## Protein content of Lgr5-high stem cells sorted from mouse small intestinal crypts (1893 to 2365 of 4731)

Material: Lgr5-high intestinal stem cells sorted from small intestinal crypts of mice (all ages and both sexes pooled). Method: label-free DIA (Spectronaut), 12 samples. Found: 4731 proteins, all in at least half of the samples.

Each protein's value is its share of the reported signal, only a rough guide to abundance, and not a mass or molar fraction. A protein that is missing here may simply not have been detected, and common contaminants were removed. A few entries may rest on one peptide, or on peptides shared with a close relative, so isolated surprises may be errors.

sn-1-specific diacylglycerol lipase ABHD11 (Abhd11): 63 ppm; Spliceosome associated factor 3, U4/U6 recycling protein (Sart3): 63 ppm; Nicotinamide phosphoribosyltransferase (Nampt): 63 ppm; Calpain small subunit 1 (Capns1): 63 ppm; Zinc finger CCCH domain-containing protein 15 (Zc3h15): 63 ppm; Serine/threonine-protein phosphatase 4 catalytic subunit (Ppp4c): 63 ppm; Transmembrane emp24 domain-containing protein 5 (Tmed5): 63 ppm; Thioredoxin-related transmembrane protein 2 (Tmx2): 63 ppm; Kallikrein-1 (Klk1): 63 ppm; Opioid growth factor receptor (Ogfr): 63 ppm; Inositol 1,4,5-trisphosphate-gated calcium channel ITPR3 (Itpr3): 63 ppm; H-2 class I histocompatibility antigen, TLA(B) alpha chain (H2-T3): 63 ppm; Dynactin subunit 3 (Dctn3): 62 ppm; NADH dehydrogenase [ubiquinone] 1 alpha subcomplex subunit 3 (Ndufa3): 62 ppm; Small ribosomal subunit protein bS1m (Mrps28): 62 ppm; ATP-dependent RNA helicase DDX3Y (Ddx3y): 62 ppm; Mitogen-activated protein kinase 9 (Mapk9): 62 ppm; Protein S100-G (S100g): 62 ppm; Lipolysis-stimulated lipoprotein receptor (Lsr): 62 ppm; Nesprin-2 (Syne2): 62 ppm; Adapter molecule crk (Crk): 62 ppm.
U6 snRNA-associated Sm-like protein LSm2 (Lsm2): 62 ppm; Malignant T-cell-amplified sequence 1 (Mcts1): 62 ppm; MKI67 FHA domain-interacting nucleolar phosphoprotein (Nifk): 62 ppm; ATP-dependent clpX-like chaperone, mitochondrial (Clpx): 62 ppm; [Pyruvate dehydrogenase (acetyl-transferring)] kinase isozyme 3, mitochondrial (Pdk3): 62 ppm; Replication protein A 32 kDa subunit (Rpa2): 62 ppm; Ig kappa chain V-II region 26-10 (P01631): 62 ppm; Rho-related GTP-binding protein RhoG (Rhog): 62 ppm; 2-amino-3-ketobutyrate coenzyme A ligase, mitochondrial (Gcat): 62 ppm; Ethanolamine-phosphate cytidylyltransferase (Pcyt2): 62 ppm; ATP-dependent 6-phosphofructokinase, platelet type (Pfkp): 62 ppm; Tetratricopeptide repeat protein 38 (Ttc38): 62 ppm; Prostaglandin reductase-3 (Ptgr3): 62 ppm; U6 snRNA-associated Sm-like protein LSm6 (Lsm6): 61 ppm; Phosphatidylinositol transfer protein alpha isoform (Pitpna): 61 ppm; U4/U6 small nuclear ribonucleoprotein Prp3 (Prpf3): 61 ppm; WD repeat-containing protein 3 (Wdr3): 61 ppm; ABC-type organic anion transporter ABCA8A (Abca8a/Abca9): 61 ppm; Proteasome assembly chaperone 2 (Psmg2): 61 ppm; Histone chaperone ASF1A (Asf1a): 61 ppm; Neurolysin, mitochondrial (Nln): 61 ppm.
Golgi reassembly-stacking protein 2 (Gorasp2): 61 ppm; Dynactin subunit 1 (Dctn1): 61 ppm; Enolase-phosphatase E1 (Enoph1): 61 ppm; 7-dehydrocholesterol reductase (Dhcr7): 61 ppm; Methyltransferase-like 26 (Mettl26): 61 ppm; Protein FAM107B (Fam107b): 61 ppm; Septin-2 (Septin2): 61 ppm; Erbin (Erbin): 61 ppm; Ras-related protein Rab-25 (Rab25): 61 ppm; Vacuolar protein-sorting-associated protein 36 (Vps36): 61 ppm; Exosome complex component RRP45 (Exosc9): 61 ppm; Protein HEXIM1 (Hexim1): 61 ppm; Nck-associated protein 1 (Nckap1): 60 ppm; Dolichol-phosphate mannosyltransferase subunit 3 (Dpm3): 60 ppm; Zinc finger CCHC domain-containing protein 8 (Zcchc8): 60 ppm; U4/U6.U5 tri-snRNP-associated protein 1 (Sart1): 60 ppm; CYFIP-related Rac1 interactor B (Cyrib): 60 ppm; Cleavage and polyadenylation specificity factor subunit 3 (Cpsf3): 60 ppm; Zinc finger CCCH domain-containing protein 18 (Zc3h18): 60 ppm; Calcium/calmodulin-dependent protein kinase type II subunit beta (Camk2b): 60 ppm; Tubulin--tyrosine ligase-like protein 12 (Ttll12): 60 ppm.
Methylglutaconyl-CoA hydratase, mitochondrial (Auh): 60 ppm; Small ribosomal subunit protein uS2m (Mrps2): 60 ppm; Tax1-binding protein 3 (Tax1bp3): 60 ppm; Oxygen-dependent coproporphyrinogen-III oxidase, mitochondrial (Cpox): 60 ppm; LLGL scribble cell polarity complex component 2 (Llgl2): 60 ppm; Exosome complex component RRP41 (Exosc4): 60 ppm; Scavenger receptor cysteine-rich domain-containing protein DMBT1 (Dmbt1): 60 ppm; Large ribosomal subunit protein mL50 (Mrpl50): 60 ppm; Pre-rRNA-processing protein TSR2 homolog (Tsr2): 60 ppm; Kinectin (Ktn1): 60 ppm; Thioredoxin, mitochondrial (Txn2): 60 ppm; Malonate--CoA ligase ACSF3, mitochondrial (Acsf3): 60 ppm; Mitochondrial import inner membrane translocase subunit Tim23 (Timm23): 60 ppm; Endoplasmic reticulum transmembrane helix translocase (Atp13a1): 60 ppm; V-type proton ATPase subunit G 1 (Atp6v1g1): 60 ppm; Regucalcin (Rgn): 59 ppm; Protein FAM3A (Fam3a): 59 ppm; RNA-binding protein FXR2 (Fxr2): 59 ppm; Magnesium-dependent phosphatase 1 (Mdp1): 59 ppm; Cell cycle control protein 50B (Tmem30b): 59 ppm; Reticulon-4 (Rtn4): 59 ppm.
Occludin (Ocln): 59 ppm; CD63 antigen (Cd63): 59 ppm; Luc7-like protein 3 (Luc7l3): 59 ppm; Cullin-3 (Cul3): 59 ppm; Dihydropyrimidine dehydrogenase [NADP(+)] (Dpyd): 59 ppm; SRA stem-loop-interacting RNA-binding protein, mitochondrial (Slirp): 59 ppm; Calpain-13 (Capn13): 59 ppm; Mitotic spindle assembly checkpoint protein MAD2A (Mad2l1): 59 ppm; Protein transport protein Sec24A (Sec24a): 59 ppm; Alpha-methylacyl-CoA racemase (Amacr): 59 ppm; Interferon-induced 35 kDa protein homolog (Ifi35): 59 ppm; Mitochondrial antiviral-signaling protein (Mavs): 59 ppm; Small ribosomal subunit protein mS26 (Mrps26): 59 ppm; Acylphosphatase-1 (Acyp1): 59 ppm; UV excision repair protein RAD23 homolog A (Rad23a): 59 ppm; Exosome complex exonuclease RRP42 (Exosc7): 59 ppm; Protein LSM12 (Lsm12): 58 ppm; Ras association domain-containing protein 6 (Rassf6): 58 ppm; Actin-related protein 2/3 complex subunit 5-like protein (Arpc5l): 58 ppm; E3 UFM1-protein ligase 1 (Ufl1): 58 ppm; Xanthine dehydrogenase/oxidase (Xdh): 58 ppm.
Transcription elongation factor SPT5 (Supt5h): 58 ppm; U4/U6 small nuclear ribonucleoprotein Prp4 (Prpf4): 58 ppm; Liver carboxylesterase 1 (Ces1): 58 ppm; Oxaloacetate tautomerase FAHD1, mitochondrial (Fahd1): 58 ppm; Protein lin-7 homolog C (Lin7c): 58 ppm; Putative RNA-binding protein Luc7-like 2 (Luc7l2): 58 ppm; Cysteine--tRNA ligase, cytoplasmic (Cars1): 58 ppm; RUS family member 1 (Rusf1): 58 ppm; Aspartate--tRNA ligase, mitochondrial (Dars2): 58 ppm; Cytohesin-2 (Cyth2): 58 ppm; Citramalyl-CoA lyase, mitochondrial (Clybl): 58 ppm; Ubiquitin-associated domain-containing protein 2 (Ubac2): 58 ppm; Regulator of microtubule dynamics protein 3 (Rmdn3): 58 ppm; Pleiotropic regulator 1 (Plrg1): 58 ppm; Enhancer of mRNA-decapping protein 4 (Edc4): 58 ppm; DNA polymerase delta subunit 3 (Pold3): 58 ppm; Immunoglobulin-binding protein 1 (Igbp1): 58 ppm; Aldehyde dehydrogenase 1A1 (Aldh1a1): 57 ppm; Large ribosomal subunit protein mL39 (Mrpl39): 57 ppm; Phosphatidylcholine transfer protein (Pctp): 57 ppm; DNA-directed RNA polymerase II subunit RPB2 (Polr2b): 57 ppm.
Meprin A subunit beta (Mep1b): 57 ppm; Mitochondrial pyruvate carrier 2 (Mpc2): 57 ppm; ADP-ribosylation factor-like protein 8B (Arl8b): 57 ppm; COP9 signalosome complex subunit 8 (Cops8): 57 ppm; Nuclear cap-binding protein subunit 2 (Ncbp2): 57 ppm; Talin-1 (Tln1): 57 ppm; ER membrane protein complex subunit 8 (Emc8): 57 ppm; Catechol O-methyltransferase domain-containing protein 1 (Comtd1): 57 ppm; Choline transporter-like protein 1 (Slc44a1): 57 ppm; 2-iminobutanoate/2-iminopropanoate deaminase (Rida): 57 ppm; Alanyl-tRNA editing protein Aarsd1 (Aarsd1): 57 ppm; Small ribosomal subunit protein uS17m (Mrps17): 57 ppm; Atypical kinase COQ8A, mitochondrial (Coq8a): 57 ppm; Lysine-specific histone demethylase 1A (Kdm1a): 57 ppm; Zinc transporter 7 (Slc30a7): 57 ppm; Large neutral amino acids transporter small subunit 1 (Slc7a5): 57 ppm; Nuclear pore complex protein Nup160 (Nup160): 57 ppm; Guanine nucleotide-binding protein G(I)/G(S)/G(O) subunit gamma-12 (Gng12): 57 ppm; D-aminoacyl-tRNA deacylase 1 (Dtd1): 57 ppm; IST1 homolog (Ist1): 57 ppm; Selenide, water dikinase 2 (Sephs2): 57 ppm.
FAS-associated factor 2 (Faf2): 57 ppm; Protein PRRC1 (Prrc1): 57 ppm; Alpha-N-acetylgalactosaminidase (Naga): 56 ppm; Coronin-2A (Coro2a): 56 ppm; Protein phosphatase 1 regulatory subunit 14B (Ppp1r14b): 56 ppm; Large ribosomal subunit protein mL62 (Mrpl58): 56 ppm; 2-hydroxyacyl-CoA lyase 2 (Ilvbl): 56 ppm; PDZ domain-containing protein 11 (Pdzd11): 56 ppm; Eukaryotic translation initiation factor 4E-binding protein 1 (Eif4ebp1): 56 ppm; General transcription factor 3C polypeptide 1 (Gtf3c1): 56 ppm; Ubiquitin-conjugating enzyme E2 C (Ube2c): 56 ppm; TBC1 domain family member 15 (Tbc1d15): 56 ppm; Rab GDP dissociation inhibitor alpha (Gdi1): 56 ppm; BPTF-associated chromatin complex component 1 (Bacc1): 56 ppm; Selenocysteine-specific elongation factor (Eefsec): 56 ppm; Heat shock 70 kDa protein 14 (Hspa14): 56 ppm; Adaptin ear-binding coat-associated protein 2 (Necap2): 56 ppm; Cystatin-B (Cstb): 56 ppm; Serine/threonine-protein kinase MARK2 (Mark2): 56 ppm; Nuclear factor 1 A-type (Nfia): 56 ppm; Immunity-related GTPase family M protein 1 (Irgm1): 56 ppm.
MARCKS-related protein (Marcksl1): 56 ppm; Unconventional myosin-Vb (Myo5b): 56 ppm; ADP-ribosylation factor GTPase-activating protein 2 (Arfgap2): 56 ppm; Alpha-endosulfine (Ensa): 56 ppm; Protein POF1B (Pof1b): 55 ppm; Guanine nucleotide-binding protein G(s) subunit alpha isoforms short (Gnas): 55 ppm; Glutathione S-transferase theta-1 (Gstt1): 55 ppm; Mothers against decapentaplegic homolog 2 (Smad2): 55 ppm; 55 kDa erythrocyte membrane protein (Mpp1): 55 ppm; Palmitoyltransferase ZDHHC13 (Zdhhc13): 55 ppm; Lymphocyte-specific helicase (Hells): 55 ppm; Glutamate--cysteine ligase catalytic subunit (Gclc): 55 ppm; Mitochondrial import inner membrane translocase subunit Tim17-B (Timm17b): 55 ppm; Early endosome antigen 1 (Eea1): 55 ppm; PSME3-interacting protein (Psme3ip1): 55 ppm; Phospholipase A-2-activating protein (Plaa): 55 ppm; PRA1 family protein 3 (Arl6ip5): 55 ppm; Echinoderm microtubule-associated protein-like 2 (Eml2): 55 ppm; Switch-associated protein 70 (Swap70): 55 ppm; DnaJ homolog subfamily C member 11 (Dnajc11): 54 ppm; Replication factor C subunit 5 (Rfc5): 54 ppm.
Exosome complex component RRP46 (Exosc5): 54 ppm; Splicing factor C9orf78 homolog (Q3TQI7): 54 ppm; Large ribosomal subunit protein mL46 (Mrpl46): 54 ppm; Spliceosome-associated protein CWC15 homolog (Cwc15): 54 ppm; G-rich sequence factor 1 (Grsf1): 54 ppm; FYN-binding protein 1 (Fyb1): 54 ppm; Frataxin, mitochondrial (Fxn): 54 ppm; Calcium homeostasis endoplasmic reticulum protein (Cherp): 54 ppm; Beta-catenin-like protein 1 (Ctnnbl1): 54 ppm; Transcriptional repressor p66 alpha (Gatad2a): 54 ppm; Acyl-protein thioesterase 2 (Lypla2): 54 ppm; Receptor-interacting serine/threonine-protein kinase 3 (Ripk3): 54 ppm; GRIP1-associated protein 1 (Gripap1): 54 ppm; Insulin-like growth factor 2 mRNA-binding protein 3 (Igf2bp3): 54 ppm; Large ribosomal subunit protein uL11m (Mrpl11): 54 ppm; Branched-chain alpha-ketoacid dehydrogenase kinase (Bckdk): 54 ppm; Protein MON2 homolog (Mon2): 54 ppm; Large ribosomal subunit protein bL9m (Mrpl9): 54 ppm; BTB/POZ domain-containing protein KCTD16 (Kctd16): 54 ppm; Tyrosine-protein phosphatase non-receptor type 6 (Ptpn6): 54 ppm; Persulfide dioxygenase ETHE1, mitochondrial (Ethe1): 54 ppm.
BAR/IMD domain-containing adapter protein 2-like 1 (Baiap2l1): 54 ppm; Acyl-CoA dehydrogenase family member 10 (Acad10): 54 ppm; Acyl-CoA 6-desaturase (Fads2): 54 ppm; Replication factor C subunit 3 (Rfc3): 53 ppm; Translocation protein SEC63 homolog (Sec63): 53 ppm; Pescadillo homolog (Pes1): 53 ppm; DNA repair protein SWI5 homolog (Swi5): 53 ppm; Casein kinase I isoform delta (Csnk1d): 53 ppm; Mitochondrial carrier homolog 1 (Mtch1): 53 ppm; Optic atrophy 3 protein homolog (Opa3): 53 ppm; Pyruvate carboxylase, mitochondrial (Pc): 53 ppm; Fragile X messenger ribonucleoprotein 1 (Fmr1): 53 ppm; N-alpha-acetyltransferase 50 (Naa50): 53 ppm; Prenylated Rab acceptor protein 1 (Rabac1): 53 ppm; Exosome complex component MTR3 (Exosc6): 53 ppm; SEC23-interacting protein (Sec23ip): 53 ppm; Peflin (Pef1): 53 ppm; Cysteine sulfinic acid decarboxylase (Csad): 53 ppm; Bystin (Bysl): 53 ppm; E3 ubiquitin/ISG15 ligase TRIM25 (Trim25): 53 ppm; BRISC and BRCA1-A complex member 1 (Babam1): 53 ppm.
Ubiquitin carboxyl-terminal hydrolase 47 (Usp47): 53 ppm; Polyadenylate-binding protein-interacting protein 1 (Paip1): 53 ppm; U3 small nucleolar RNA-associated protein 18 homolog (Utp18): 53 ppm; Matrix metalloproteinase-14 (Mmp14): 53 ppm; Vacuolar protein-sorting-associated protein 25 (Vps25): 53 ppm; NADH-ubiquinone oxidoreductase chain 5 (Mtnd5): 53 ppm; Protein FAM91A1 (Fam91a1): 53 ppm; Sodium/potassium-transporting ATPase subunit beta-3 (Atp1b3): 53 ppm; Sphingosine kinase 2 (Sphk2): 53 ppm; RNA-binding protein 10 (Rbm10): 52 ppm; AP-3 complex subunit sigma-1 (Ap3s1): 52 ppm; Negative elongation factor E (Nelfe): 52 ppm; Coatomer subunit gamma-2 (Copg2): 52 ppm; Cleavage stimulation factor subunit 3 (Cstf3): 52 ppm; ATP-dependent 6-phosphofructokinase, liver type (Pfkl): 52 ppm; Metaxin-2 (Mtx2): 52 ppm; Pumilio homolog 1 (Pum1): 52 ppm; Large ribosomal subunit protein uL18m (Mrpl18): 52 ppm; Transport and Golgi organization protein 1 homolog (Mia3): 52 ppm; Emerin (Emd): 52 ppm; Dual specificity mitogen-activated protein kinase kinase 6 (Map2k6): 52 ppm.
A-kinase anchor protein 8 (Akap8): 52 ppm; V-type proton ATPase subunit d 1 (Atp6v0d1): 52 ppm; Muscleblind-like protein 2 (Mbnl2): 52 ppm; FK506-binding protein 15 (Fkbp15): 52 ppm; Ribose-5-phosphate isomerase (Rpia): 52 ppm; Myosin-10 (Myh10): 52 ppm; Single-stranded DNA-binding protein, mitochondrial (Ssbp1): 52 ppm; Large ribosomal subunit protein uL3m (Mrpl3): 52 ppm; Superkiller complex protein 8 (Skic8): 52 ppm; Protein phosphatase 1 regulatory subunit 7 (Ppp1r7): 52 ppm; Reactive oxygen species modulator 1 (Romo1): 52 ppm; Cytochrome c oxidase assembly factor 6 homolog (Coa6): 52 ppm; PABIR family member 2 (Pabir2/Pabir1): 52 ppm; Pancreatic lipase-related protein 2 (Pnliprp2): 52 ppm; Treacle protein (Tcof1): 52 ppm; C-C motif chemokine 6 (Ccl6): 52 ppm; Serine/threonine-protein kinase Chk2 (Chek2): 52 ppm; Peptidyl-prolyl cis-trans isomerase G (Ppig): 52 ppm; Transcription and mRNA export factor ENY2 (Eny2): 52 ppm; Proline-rich protein 15-like protein (Prr15l): 52 ppm; ADP-ribose glycohydrolase MACROD1 (Macrod1): 52 ppm.
Bcl-2 homologous antagonist/killer (Bak1): 52 ppm; Atlastin-2 (Atl2): 52 ppm; Influenza virus NS1A-binding protein homolog (Ivns1abp): 52 ppm; Nuclear receptor coactivator 5 (Ncoa5): 51 ppm; N-acetylgalactosaminyltransferase 7 (Galnt7): 51 ppm; Translin-associated protein X (Tsnax): 51 ppm; Elongin-C (Eloc): 51 ppm; Cytochrome c oxidase assembly factor 7 (Coa7): 51 ppm; DNA-directed RNA polymerases I and III subunit RPAC1 (Polr1c): 51 ppm; Cytochrome P450 2S1 (Cyp2s1): 51 ppm; Plexin-B2 (Plxnb2): 51 ppm; U6 snRNA-associated Sm-like protein LSm7 (Lsm7): 51 ppm; Transducin beta-like protein 2 (Tbl2): 51 ppm; mRNA cap guanine-N(7) methyltransferase (Rnmt): 51 ppm; Golgi phosphoprotein 3-like (Golph3l): 51 ppm; RING finger protein 17 (Rnf17): 51 ppm; ATP-dependent RNA helicase DDX18 (Ddx18): 51 ppm; Ras-related protein R-Ras2 (Rras2): 51 ppm; Sortilin (Sort1): 51 ppm; Mini-chromosome maintenance complex-binding protein (Mcmbp): 51 ppm; Aladin (Aaas): 51 ppm.
Retinol dehydrogenase 7 (Rdh7): 51 ppm; Negative elongation factor B (Nelfb): 51 ppm; DNA polymerase delta catalytic subunit (Pold1): 51 ppm; Ferrochelatase, mitochondrial (Fech): 51 ppm; Peptidyl-prolyl cis-trans isomerase-like 1 (Ppil1): 51 ppm; UDP-N-acetylglucosamine--peptide N-acetylglucosaminyltransferase 110 kDa subunit (Ogt): 51 ppm; Peroxisomal N(1)-acetyl-spermine/spermidine oxidase (Paox): 51 ppm; Putative RNA-binding protein Luc7-like 1 (Luc7l): 51 ppm; RNA polymerase II-associated factor 1 homolog (Paf1): 51 ppm; DNA-directed RNA polymerase II subunit RPB9 (Polr2i): 51 ppm; Homeobox protein Mohawk (Mkx): 51 ppm; dCTP pyrophosphatase 1 (Dctpp1): 51 ppm; Fucose mutarotase (Fuom): 51 ppm; Putative lipid scramblase CLPTM1 (Clptm1): 51 ppm; 3-oxoacyl-[acyl-carrier-protein] reductase (Cbr4): 51 ppm; Disks large homolog 1 (Dlg1): 51 ppm; Ragulator complex protein LAMTOR5 (Lamtor5): 50 ppm; Signal peptidase complex catalytic subunit SEC11C (Sec11c): 50 ppm; N-alpha-acetyltransferase 25, NatB auxiliary subunit (Naa25): 50 ppm; Transmembrane emp24 domain-containing protein 2 (Tmed2): 50 ppm; FAST kinase domain-containing protein 4 (Tbrg4): 50 ppm.
Transducin-like enhancer protein 3 (Tle3): 50 ppm; E3 ubiquitin-protein ligase UBR4 (Ubr4): 50 ppm; Splicing factor 45 (Rbm17): 50 ppm; UDP-N-acetylhexosamine pyrophosphorylase (Uap1): 50 ppm; Growth factor receptor-bound protein 7 (Grb7): 50 ppm; Large ribosomal subunit protein bL32m (Mrpl32): 50 ppm; WD repeat-containing protein 5 (Wdr5): 50 ppm; Cytoskeleton-associated protein 5 (Ckap5): 50 ppm; Serine protease HTRA2, mitochondrial (Htra2): 50 ppm; Ribosomal protein eL22-like 1 (Rpl22l1): 50 ppm; Synaptosomal-associated protein 23 (Snap23): 50 ppm; Stromal interaction molecule 1 (Stim1): 50 ppm; 5'-AMP-activated protein kinase subunit gamma-1 (Prkag1): 50 ppm; Protein scribble homolog (Scrib): 50 ppm; Cytosolic 5'-nucleotidase 3A (Nt5c3a): 50 ppm; Tubulin gamma-1 chain (Tubg1): 49 ppm; Selenoprotein F (Selenof): 49 ppm; SWI/SNF-related matrix-associated actin-dependent regulator of chromatin subfamily E member 1 (Smarce1): 49 ppm; Serine hydrolase-like protein (Serhl): 49 ppm; Nuclear pore complex protein Nup214 (Nup214): 49 ppm; Plakophilin-3 (Pkp3): 49 ppm.
DNA repair protein RAD50 (Rad50): 49 ppm; Acyl-coenzyme A diphosphatase NUDT19 (Nudt19): 49 ppm; Cholesin (Chlsn): 49 ppm; MICOS complex subunit MIC13 (Micos13): 49 ppm; Ribonuclease H2 subunit A (Rnaseh2a): 49 ppm; Heat shock factor-binding protein 1 (Hsbp1): 49 ppm; Class II histocompatibility antigen, M alpha chain (H2-DMa): 49 ppm; Mitochondrial import inner membrane translocase subunit Tim8 B (Timm8b): 49 ppm; Nicotinamide/nicotinic acid mononucleotide adenylyltransferase 1 (Nmnat1): 49 ppm; Dual specificity mitogen-activated protein kinase kinase 2 (Map2k2): 49 ppm; Translation initiation factor eIF2B subunit delta (Eif2b4): 49 ppm; Pyruvate dehydrogenase protein X component, mitochondrial (Pdhx): 49 ppm; Protein cornichon homolog 4 (Cnih4): 49 ppm; Pterin-4-alpha-carbinolamine dehydratase 2 (Pcbd2): 48 ppm; Serine/threonine-protein phosphatase 4 regulatory subunit 2 (Ppp4r2): 48 ppm; Casein kinase II subunit beta (Csnk2b): 48 ppm; ERO1-like protein alpha (Ero1a): 48 ppm; Fatty-acid amide hydrolase 1 (Faah): 48 ppm; Diamine oxidase [copper-containing] (Aoc1): 48 ppm; Protein Red (Ik): 48 ppm; RRP12-like protein (Rrp12): 48 ppm.
Nuclear pore complex protein Nup88 (Nup88): 48 ppm; Ras GTPase-activating protein-binding protein 2 (G3bp2): 48 ppm; Nuclear pore complex protein Nup133 (Nup133): 48 ppm; Condensin complex subunit 1 (Ncapd2): 48 ppm; Protein RRP5 homolog (Pdcd11): 48 ppm; Bromodomain-containing protein 3 (Brd3): 48 ppm; Mitochondrial potassium channel ATP-binding subunit (Abcb8): 48 ppm; E3 ubiquitin-protein ligase ARIH1 (Arih1): 48 ppm; Eukaryotic translation elongation factor 1 epsilon-1 (Eef1e1): 48 ppm; Prostaglandin reductase 2 (Ptgr2): 48 ppm; Large proline-rich protein BAG6 (Bag6): 48 ppm; Myocardin-related transcription factor B (Mrtfb): 48 ppm; Dynactin subunit 4 (Dctn4): 48 ppm; Nuclear transcription factor Y subunit beta (Nfyb): 48 ppm; Nuclear RNA export factor 1 (Nxf1): 48 ppm; Anoctamin-10 (Ano10): 48 ppm; Bifunctional 3'-phosphoadenosine 5'-phosphosulfate synthase 2 (Papss2): 48 ppm; RNA-binding protein FXR1 (Fxr1): 48 ppm; Ubiquinone biosynthesis monooxygenase COQ6, mitochondrial (Coq6): 48 ppm; Crk-like protein (Crkl): 48 ppm; 5'-deoxynucleotidase HDDC2 (Hddc2): 47 ppm.
Unconventional myosin-Ic (Myo1c): 47 ppm; Succinate dehydrogenase [ubiquinone] cytochrome b small subunit, mitochondrial (Sdhd): 47 ppm; Elongation factor Ts, mitochondrial (Tsfm): 47 ppm; Coiled-coil-helix-coiled-coil-helix domain-containing protein 7 (Chchd7): 47 ppm; RNA-binding protein Musashi homolog 2 (Msi2): 47 ppm; Ribosome biogenesis protein WDR12 (Wdr12): 47 ppm; Molybdopterin synthase sulfur carrier subunit (Mocs2): 47 ppm; Protein FAM50A (Fam50a): 47 ppm; 3-hydroxyisobutyryl-CoA hydrolase, mitochondrial (Hibch): 47 ppm; ORM1-like protein 2 (Ormdl2): 47 ppm; Epithelial splicing regulatory protein 1 (Esrp1): 47 ppm; Serine/threonine-protein kinase 38 (Stk38): 47 ppm; NADPH-dependent 3-demethoxyubiquinone 3-hydroxylase, mitochondrial (Coq7): 47 ppm; Negative elongation factor A (Nelfa): 47 ppm; Polypeptide N-acetylgalactosaminyltransferase 4 (Galnt4): 47 ppm; 60S ribosomal export protein NMD3 (Nmd3): 47 ppm; Lysosome membrane protein 2 (Scarb2): 47 ppm; Acyl-coenzyme A thioesterase 8 (Acot8): 47 ppm; V-type proton ATPase subunit H (Atp6v1h): 47 ppm; Synaptojanin-2-binding protein (Synj2bp): 47 ppm; Glutathione S-transferase LANCL1 (Lancl1): 47 ppm.
Peptidyl-prolyl cis-trans isomerase FKBP5 (Fkbp5): 47 ppm; A-kinase anchor protein 1, mitochondrial (Akap1): 47 ppm; DNA-directed RNA polymerases I, II, and III subunit RPABC3 (Polr2h): 47 ppm; Protein PRRC2A (Prrc2a): 47 ppm; LIM domain kinase 2 (Limk2): 47 ppm; Tyrosine-protein kinase HCK (Hck): 47 ppm; Protein MEMO1 (Memo1): 47 ppm; Glucosamine 6-phosphate N-acetyltransferase (Gnpnat1): 46 ppm; Dolichyl-diphosphooligosaccharide--protein glycosyltransferase subunit KCP2 (Krtcap2): 46 ppm; Nucleoporin NUP35 (Nup35): 46 ppm; Transmembrane protease serine 4 (Tmprss4): 46 ppm; E3 ubiquitin-protein ligase CHIP (Stub1): 46 ppm; Zinc phosphodiesterase ELAC protein 2 (Elac2): 46 ppm; Argininosuccinate lyase (Asl): 46 ppm; Huntingtin-interacting protein K (Hypk): 46 ppm; CD2 antigen cytoplasmic tail-binding protein 2 (Cd2bp2): 46 ppm; ADP-dependent glucokinase (Adpgk): 46 ppm; SH3 domain-binding glutamic acid-rich-like protein 2 (Sh3bgrl2): 46 ppm; Long-chain fatty acid transport protein 4 (Slc27a4): 46 ppm; Evolutionarily conserved signaling intermediate in Toll pathway, mitochondrial (Ecsit): 46 ppm; Signal transducing adapter molecule 1 (Stam): 46 ppm.
Transmembrane protein 70, mitochondrial (Tmem70): 46 ppm; Vesicle transport protein SEC20 (Bnip1): 46 ppm; CCR4-NOT transcription complex subunit 3 (Cnot3): 46 ppm; Calcium uptake protein 2, mitochondrial (Micu2): 46 ppm; Sorting nexin-7 (Snx7): 46 ppm; Pre-mRNA-splicing factor RBM22 (Rbm22): 46 ppm; AH receptor-interacting protein (Aip): 46 ppm; Interferon-induced transmembrane protein 3 (Ifitm3): 46 ppm; Bis(5'-adenosyl)-triphosphatase enpp4 (Enpp4): 46 ppm; NACHT, LRR and PYD domains-containing protein 6 (Nlrp6): 46 ppm; AMP deaminase 2 (Ampd2): 46 ppm; 5'-AMP-activated protein kinase catalytic subunit alpha-1 (Prkaa1): 45 ppm; Lipid droplet-associated hydrolase (Ldah): 45 ppm; Probable arginine--tRNA ligase, mitochondrial (Rars2): 45 ppm; E3 ubiquitin-protein ligase TRIM31 (Trim31): 45 ppm; Huntingtin-interacting protein 1-related protein (Hip1r): 45 ppm; Transmembrane protein 19 (Tmem19): 45 ppm; Small ribosomal subunit protein mS29 (Dap3): 45 ppm; CD44 antigen (Cd44): 45 ppm; Solute carrier family 2, facilitated glucose transporter member 3 (Slc2a3): 45 ppm; Protein transport protein Sec23A (Sec23a): 45 ppm.
Rho guanine nucleotide exchange factor 16 (Arhgef16): 45 ppm; ADP-ribosylation factor-like protein 2 (Arl2): 45 ppm; Homeodomain-only protein (Hopx): 45 ppm; COP9 signalosome complex subunit 7a (Cops7a): 45 ppm; Interferon-inducible double-stranded RNA-dependent protein kinase activator A (Prkra): 45 ppm; Pre-mRNA-splicing factor SPF27 (Bcas2): 45 ppm; E3 ubiquitin-protein ligase NEDD4-like (Nedd4l): 45 ppm; ADP-ribosyl cyclase/cyclic ADP-ribose hydrolase 1 (Cd38): 45 ppm; 1-phosphatidylinositol 4,5-bisphosphate phosphodiesterase gamma-2 (Plcg2): 45 ppm; Coiled-coil domain-containing protein 124 (Ccdc124): 45 ppm; p21-activated protein kinase-interacting protein 1 (Pak1ip1): 45 ppm; Prolow-density lipoprotein receptor-related protein 1 (Lrp1): 45 ppm; High affinity cationic amino acid transporter 1 (Slc7a1): 45 ppm; H-2 class II histocompatibility antigen, A-B alpha chain (H2-Aa): 45 ppm; Xylulose kinase (Xylb): 45 ppm; Alpha-ketoglutarate dehydrogenase component 4 (Kgd4): 45 ppm; Ubiquitin-like modifier-activating enzyme 5 (Uba5): 45 ppm; COP9 signalosome complex subunit 6 (Cops6): 45 ppm; Suppressor of tumorigenicity 14 protein homolog (St14): 45 ppm; CDGSH iron-sulfur domain-containing protein 3, mitochondrial (Cisd3): 45 ppm; Retinoid-inducible serine carboxypeptidase (Scpep1): 45 ppm.
Torsin-1A-interacting protein 2 (Tor1aip2): 45 ppm; BRISC complex subunit Abraxas 2 (Abraxas2): 44 ppm; CD166 antigen (Alcam): 44 ppm; Leukotriene-B4 omega-hydroxylase 3 (Cyp4f14): 44 ppm; Heat shock 70 kDa protein 1B (Hspa1b/Hspa1a): 44 ppm; Adenosine deaminase (Ada): 44 ppm; Gasdermin-D (Gsdmd): 44 ppm; Sulfotransferase 1C2 (Sult1c2): 44 ppm; ATP-dependent translocase ABCB1 (Abcb1a): 44 ppm; Protein Hook homolog 1 (Hook1): 44 ppm; Cell growth-regulating nucleolar protein (Lyar): 44 ppm.